== Probable aldehyde oxidase 2 (Os03g0790900), Oryza sativa [Q852M1] ==

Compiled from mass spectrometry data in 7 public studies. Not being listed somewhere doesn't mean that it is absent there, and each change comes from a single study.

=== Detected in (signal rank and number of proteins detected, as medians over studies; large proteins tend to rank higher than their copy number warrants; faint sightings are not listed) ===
  leaf (Oryza sativa with Magnaporthe oryzae) | #280 of 2300 (1 study)
  leaf | #820 of 6200 (5 studies, 180 to 1400)
  seed | #990 of 6000 (1 study)
  shoot (Oryza sativa with Rhizoctonia solani) | #960 of 4300 (1 study)
  shoot | #1100 of 4300 (1 study)
  cultured cells | #880 of 1900 (1 study)